# Caenorhabditis elegans K07E1.1 Probable inactive acireductone dioxygenase 2

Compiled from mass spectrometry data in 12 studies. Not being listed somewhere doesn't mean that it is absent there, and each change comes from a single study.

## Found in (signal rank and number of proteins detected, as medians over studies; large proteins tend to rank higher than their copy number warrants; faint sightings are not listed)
dauer larva	#1800 of 3100 (1 study)
whole body	#2900 of 5200 (2 studies, 2800 to 2900)
whole organism	#3100 of 5200 (2 studies, 2800 to 3400)
whole animal	#3000 of 5000 (3 studies, 1600 to 4000)
young adult	#3100 of 4900 (1 study)

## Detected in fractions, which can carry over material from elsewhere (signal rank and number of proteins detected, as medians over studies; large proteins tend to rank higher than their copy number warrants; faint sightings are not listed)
whole animal, insoluble fraction	#1000 of 3900 (1 study)

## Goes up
soluble fraction of lysate from non-synchronized hsp-17 deletion Caenorhabditis elegans heated at 37 °C | added Sip1 vs no added chaperone | 1.5-fold (n=4)
whole adult Caenorhabditis elegans worms fed E. coli HT115 | tif-1A RNAi vs control RNAi at adult day 12 | 2-fold (n=5)
whole adult Caenorhabditis elegans worms fed E. coli HT115 | ncl-1 RNAi vs control RNAi at adult day 12 | 2.4-fold (n=5)

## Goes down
insoluble protein aggregates from Caenorhabditis elegans | day 6 vs day 0, wild type | quantified only in wt D0 (n=3)
whole Caenorhabditis elegans worms | ufd-3 mutant vs wild type | 1.6-fold (n=3)
whole adult Caenorhabditis elegans worms fed E. coli HT115 | adult day 12 vs adult day 2, both control RNAi | 6.9-fold (n=5)